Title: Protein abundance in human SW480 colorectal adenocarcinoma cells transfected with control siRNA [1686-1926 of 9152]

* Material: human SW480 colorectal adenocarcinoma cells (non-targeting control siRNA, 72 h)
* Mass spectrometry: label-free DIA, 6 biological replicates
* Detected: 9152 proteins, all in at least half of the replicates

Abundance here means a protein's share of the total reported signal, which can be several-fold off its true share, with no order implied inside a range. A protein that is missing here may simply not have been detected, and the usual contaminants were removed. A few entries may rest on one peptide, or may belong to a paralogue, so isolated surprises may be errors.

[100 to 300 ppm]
* AARS2 – Alanine--tRNA ligase, mitochondrial
* ACADM – Medium-chain specific acyl-CoA dehydrogenase, mitochondrial
* ACSS2 – Acetyl-coenzyme A synthetase, cytoplasmic
* ACTR3B – Actin-related protein 3B
* ACTR6 – Actin-related protein 6
* ACY1 – Aminoacylase-1
* AGPS – Alkyldihydroxyacetonephosphate synthase, peroxisomal
* AKR7A2 – Aflatoxin B1 aldehyde reductase member 2
* AP3D1 – AP-3 complex subunit delta-1
* APPL1 – DCC-interacting protein 13-alpha
* ARFIP1 – Arfaptin-1
* ARHGEF1 – Rho guanine nucleotide exchange factor 1
* ATP5MK – ATP synthase F(0) complex subunit k, mitochondrial
* ATXN10 – Ataxin-10
* AURKB – Aurora kinase B
* BAG2 – BAG family molecular chaperone regulator 2
* BCCIP – BRCA2 and CDKN1A-interacting protein
* BOP1 – Ribosome biogenesis protein BOP1
* BRIP1 – Fanconi anemia group J protein
* C11orf54 – Ester hydrolase C11orf54
* CCAR1 – Cell division cycle and apoptosis regulator protein 1
* CCDC51 – Mitochondrial potassium channel
* CCNB1 – G2/mitotic-specific cyclin-B1
* CD63 – CD63 antigen
* CELF1 – CUGBP Elav-like family member 1
* CHD7 – Chromodomain-helicase-DNA-binding protein 7
* CHMP2B – Charged multivesicular body protein 2b
* CIAPIN1 – Anamorsin
* CISD2 – CDGSH iron-sulfur domain-containing protein 2
* CKMT1A – Creatine kinase U-type, mitochondrial
* CLCN6 – H(+)/Cl(-) exchange transporter 6
* CLPB – Mitochondrial disaggregase
* CLPX – ATP-dependent clpX-like chaperone, mitochondrial
* CMC1 – COX assembly mitochondrial protein homolog
* CNOT1 – CCR4-NOT transcription complex subunit 1
* CORO1A – Coronin-1A
* CSTF1 – Cleavage stimulation factor subunit 1
* CTBP1 – C-terminal-binding protein 1
* CUL2 – Cullin-2
* CYB5R2 – NADH-cytochrome b5 reductase 2
* CYP11B2 – Cytochrome P450 11B2, mitochondrial
* DCK – Deoxycytidine kinase
* DCTN1 – Dynactin subunit 1
* DDAH2 – Putative hydrolase DDAH2
* DDX24 – ATP-dependent RNA helicase DDX24
* DDX54 – ATP-dependent RNA helicase DDX54
* DICER1 – Endoribonuclease Dicer
* DNAJB6 – DnaJ homolog subfamily B member 6
* DNAJC13 – DnaJ homolog subfamily C member 13
* DPYSL5 – Dihydropyrimidinase-related protein 5
* EBNA1BP2 – Probable rRNA-processing protein EBP2
* EIF2B3 – Translation initiation factor eIF2B subunit gamma
* EIF2B5 – Translation initiation factor eIF2B subunit epsilon
* EMC1 – ER membrane protein complex subunit 1
* EMG1 – Ribosomal RNA small subunit methyltransferase NEP1
* EPB41L1 – Band 4.1-like protein 1
* EPHA2 – Ephrin type-A receptor 2
* ERGIC1 – Endoplasmic reticulum-Golgi intermediate compartment protein 1
* ESYT2 – Extended synaptotagmin-2
* EXOSC3 – Exosome complex component RRP40
* EXOSC8 – Exosome complex component RRP43
* F11R – Junctional adhesion molecule A
* FAHD2A – Oxaloacetate tautomerase FAHD2A, mitochondrial
* FKBP9 – Peptidyl-prolyl cis-trans isomerase FKBP9
* FTSJ3 – pre-rRNA 2'-O-ribose RNA methyltransferase FTSJ3
* FUBP3 – Far upstream element-binding protein 3
* GALM – Galactose mutarotase
* GCA – Grancalcin
* GEMIN5 – Gem-associated protein 5
* GINS2 – DNA replication complex GINS protein PSF2
* GLRX – Glutaredoxin-1
* GOLT1B – Vesicle transport protein GOT1B
* GORASP2 – Golgi reassembly-stacking protein 2
* GPD1L – Glycerol-3-phosphate dehydrogenase 1-like protein
* GPS1 – COP9 signalosome complex subunit 1
* GRWD1 – Glutamate-rich WD repeat-containing protein 1
* GTF2F2 – General transcription factor IIF subunit 2
* GTPBP4 – GTP-binding protein 4
* HAUS4 – HAUS augmin-like complex subunit 4
* HDAC2 – Histone deacetylase 2
* HEXA – Beta-hexosaminidase subunit alpha
* HIBCH – 3-hydroxyisobutyryl-CoA hydrolase, mitochondrial
* HK2 – Hexokinase-2
* HMGN1 – Non-histone chromosomal protein HMG-14
* HNRNPH2 – Heterogeneous nuclear ribonucleoprotein H2
* HSDL2 – Hydroxysteroid dehydrogenase-like protein 2
* HYPK – Huntingtin-interacting protein K
* IDH3G – Isocitrate dehydrogenase [NAD] subunit gamma, mitochondrial
* INPP5F – Phosphatidylinositide phosphatase SAC2
* KIF4A – Chromosome-associated kinesin KIF4A
* KIF4B – Chromosome-associated kinesin KIF4B
* KLC1 – Kinesin light chain 1
* LACTB2 – Endoribonuclease LACTB2
* LMAN1 – Protein ERGIC-53
* LSG1 – Large subunit GTPase 1 homolog
* LSM4 – U6 snRNA-associated Sm-like protein LSm4
* LYPLA2 – Acyl-protein thioesterase 2
* MAGT1 – Dolichyl-diphosphooligosaccharide--protein glycosyltransferase subunit MAGT1
* MAPK15 – Mitogen-activated protein kinase 15
* MCCC2 – Methylcrotonoyl-CoA carboxylase beta chain, mitochondrial
* MED16 – Mediator of RNA polymerase II transcription subunit 16
* MEPCE – 7SK snRNA methylphosphate capping enzyme
* MESD – LRP chaperone MESD
* MKKS – Alternative protein MKKS
* MLEC – Malectin
* MRE11 – Double-strand break repair protein MRE11
* MRPL24 – Large ribosomal subunit protein uL24m
* MRPL38 – Large ribosomal subunit protein mL38
* MRPL41 – Large ribosomal subunit protein mL41
* MRPL9 – Large ribosomal subunit protein bL9m
* MRPS16 – Small ribosomal subunit protein bS16m
* MRPS31 – Small ribosomal subunit protein mS31
* MRPS7 – Small ribosomal subunit protein uS7m
* MSI2 – RNA-binding protein Musashi homolog 2
* MT-ND2 – NADH-ubiquinone oxidoreductase chain 2
* MTM1 – Myotubularin
* MTR – Methionine synthase
* MYCBP – c-Myc-binding protein
* NARS2 – Asparaginyl-tRNA synthetase
* NCKAP1 – Nck-associated protein 1
* NDUFAB1 – Acyl carrier protein, mitochondrial
* NDUFB4 – NADH dehydrogenase [ubiquinone] 1 beta subcomplex subunit 4
* NDUFB9 – NADH dehydrogenase [ubiquinone] 1 beta subcomplex subunit 9
* NDUFS5 – NADH dehydrogenase [ubiquinone] iron-sulfur protein 5
* NFKB2 – Nuclear factor NF-kappa-B p100 subunit
* NIFK – MKI67 FHA domain-interacting nucleolar phosphoprotein
* NIPSNAP2 – Protein NipSnap homolog 2
* NLN – Neurolysin, mitochondrial
* NMD3 – 60S ribosomal export protein NMD3
* NOL7 – U3 small nucleolar RNA-associated protein NOL7
* NOP16 – Nucleolar protein 16
* NSF – Vesicle-fusing ATPase
* NSMF – NMDA receptor synaptonuclear signaling and neuronal migration factor
* NUP133 – Nuclear pore complex protein Nup133
* NUP35 – Nucleoporin NUP35
* NUP37 – Nucleoporin Nup37
* NUP54 – Nucleoporin p54
* NXF1 – Nuclear RNA export factor 1
* OGA – Protein O-GlcNAcase
* OXSM – 3-oxoacyl-[acyl-carrier-protein] synthase, mitochondrial
* P4HA2 – Prolyl 4-hydroxylase subunit alpha-2
* PAIP1 – Polyadenylate-binding protein-interacting protein 1
* PALS2 – Protein PALS2
* PCK2 – Phosphoenolpyruvate carboxykinase [GTP], mitochondrial
* PDP1 – [Pyruvate dehydrogenase [acetyl-transferring]]-phosphatase 1, mitochondrial
* PELP1 – Proline-, glutamic acid- and leucine-rich protein 1
* PFDN4 – Prefoldin subunit 4
* PFKFB4 – 6-phosphofructo-2-kinase/fructose-2,6-bisphosphatase 4
* PGM2 – Phosphopentomutase
* PHF5A – PHD finger-like domain-containing protein 5A
* PHLDB2 – Pleckstrin homology-like domain family B member 2
* PICALM – Phosphatidylinositol-binding clathrin assembly protein
* PIN1 – Peptidyl-prolyl cis-trans isomerase NIMA-interacting 1
* PMVK – Phosphomevalonate kinase
* POLE3 – DNA polymerase epsilon subunit 3
* POLR2B – DNA-directed RNA polymerase II subunit RPB2
* POLRMT – DNA-directed RNA polymerase, mitochondrial
* PPHLN1 – Periphilin-1
* PPIF – Peptidyl-prolyl cis-trans isomerase F, mitochondrial
* PPP1R12A – Protein phosphatase 1 regulatory subunit 12A
* PPP2R5C – Serine/threonine-protein phosphatase 2A 56 kDa regulatory subunit gamma isoform
* PPP2R5D – Serine/threonine-protein phosphatase 2A 56 kDa regulatory subunit delta isoform
* PPP6R3 – Serine/threonine-protein phosphatase 6 regulatory subunit 3
* PREP – Prolyl endopeptidase
* PRMT3 – Protein arginine N-methyltransferase 3
* PROSER2 – Proline and serine-rich protein 2
* PRPF4 – U4/U6 small nuclear ribonucleoprotein Prp4
* PRRC1 – Protein PRRC1
* PSTPIP2 – Proline-serine-threonine phosphatase-interacting protein 2
* PTBP3 – Polypyrimidine tract-binding protein 3
* PTCD3 – Small ribosomal subunit protein mS39
* PTER – N-acetyltaurine hydrolase
* PTPN2 – Tyrosine-protein phosphatase non-receptor type 2
* PTRH2 – Peptidyl-tRNA hydrolase 2, mitochondrial
* PUS7 – Pseudouridylate synthase 7 homolog
* PXN – Paxillin
* RAB1A – Ras-related protein Rab-1A
* RAB3GAP2 – Rab3 GTPase-activating protein non-catalytic subunit
* RABL6 – Rab-like protein 6
* RANBP3 – Ran-binding protein 3
* RBM25 – RNA-binding protein 25
* RBM3 – RNA-binding protein 3
* RER1 – Protein RER1
* RFC3 – Replication factor C subunit 3
* RGPD4 – RanBP2-like and GRIP domain-containing protein 4
* RIC8A – Chaperone Ric-8A
* RNASEH2B – Ribonuclease H2 subunit B
* RNASEH2C – Ribonuclease H2 subunit C
* RPIA – Ribose-5-phosphate isomerase
* RPL37A – Large ribosomal subunit protein eL43
* RPP30 – Ribonuclease P protein subunit p30
* RRAS – Ras-related protein R-Ras
* RRP1 – Ribosomal RNA processing protein 1 homolog A
* RRP1B – Ribosomal RNA processing protein 1 homolog B
* SAMHD1 – Deoxynucleoside triphosphate triphosphohydrolase SAMHD1
* SCO1 – Protein SCO1 homolog, mitochondrial
* SEC31A – Protein transport protein Sec31A
* SEC61A2 – Protein transport protein Sec61 subunit alpha isoform 2
* SERPINB5 – Serpin B5
* SHTN1 – Shootin-1
* SIGMAR1 – Sigma non-opioid intracellular receptor 1
* SLC39A3 – Zinc transporter ZIP3
* SNX12 – Sorting nexin-12
* SPINT1 – Kunitz-type protease inhibitor 1
* SPTBN2 – Spectrin beta chain, non-erythrocytic 2
* SPTLC2 – Serine palmitoyltransferase 2
* SQSTM1 – Sequestosome-1
* SRP54 – Signal recognition particle subunit SRP54
* SRSF11 – Serine/arginine-rich splicing factor 11
* STAU2 – Double-stranded RNA-binding protein Staufen homolog 2
* STK3 – Serine/threonine-protein kinase 3
* STK38 – Serine/threonine-protein kinase 38
* STXBP1 – Syntaxin-binding protein 1
* SUCLG2 – Succinate--CoA ligase [GDP-forming] subunit beta, mitochondrial
* TAGLN3 – Transgelin-3
* TAPBP – Tapasin
* THEM6 – Protein THEM6
* THOC2 – THO complex subunit 2
* TIMM50 – Mitochondrial import inner membrane translocase subunit TIM50
* TK1 – Thymidine kinase, cytosolic
* TLE1 – Transducin-like enhancer protein 1
* TNPO3 – Transportin-3
* TOR1AIP1 – Torsin-1A-interacting protein 1
* TPP1 – Tripeptidyl-peptidase 1
* TRIM25 – E3 ubiquitin/ISG15 ligase TRIM25
* TXLNA – Alpha-taxilin
* UBA3 – NEDD8-activating enzyme E1 catalytic subunit
* UBAP2L – Ubiquitin-associated protein 2-like
* UBE2C – Ubiquitin-conjugating enzyme E2 C
* UNC45A – Protein unc-45 homolog A
* UQCR10 – Cytochrome b-c1 complex subunit 9
* UQCRQ – Cytochrome b-c1 complex subunit 8
* UROD – Uroporphyrinogen decarboxylase
* USP4 – Ubiquitin carboxyl-terminal hydrolase 4
* USP7 – Ubiquitin carboxyl-terminal hydrolase 7
* USP9X – Ubiquitin carboxyl-terminal hydrolase 9X
* UTP20 – Small subunit processome component 20 homolog
* VASP – Vasodilator-stimulated phosphoprotein
* VRK1 – Serine/threonine-protein kinase VRK1
* WDR18 – WD repeat-containing protein 18
* ZW10 – Centromere/kinetochore protein zw10 homolog